Escherichia coli BW25113 lacking the lipoprotein YbjP versus wild type, stationary phase

YbjP is an outer membrane lipoprotein that binds the periplasmic surface of TolC, the outer membrane channel of several efflux pumps and secretion systems. A ybjP deletion strain and its BW25113 parent were grown in Mueller Hinton broth into stationary phase, and their whole-cell proteomes were compared. Expression of ybjP has been reported to rise in response to membrane-disrupting chemicals.

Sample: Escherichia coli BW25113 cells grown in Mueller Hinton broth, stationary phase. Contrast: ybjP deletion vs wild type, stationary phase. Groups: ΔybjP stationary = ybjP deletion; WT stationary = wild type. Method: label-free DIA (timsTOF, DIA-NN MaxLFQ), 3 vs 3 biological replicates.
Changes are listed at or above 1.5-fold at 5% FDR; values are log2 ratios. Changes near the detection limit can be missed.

Of 2531 proteins tested, 1 was higher and 2 lower in “ΔybjP stationary” than in “WT stationary”.

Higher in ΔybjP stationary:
- sdaC – Serine transporter SdaC; +0.7

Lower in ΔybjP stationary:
- flu – Antigen 43; -1.5

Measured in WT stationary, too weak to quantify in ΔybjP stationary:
- ybjP – Uncharacterized lipoprotein YbjP; 3/3 replicates

YbjP itself is not detected in the deletion strain, confirming the knockout, and very few other proteins shift. Antigen 43 is lower and the serine transporter SdaC slightly higher. Antigen 43 is phase-variable, so switching between cultures could contribute to its change.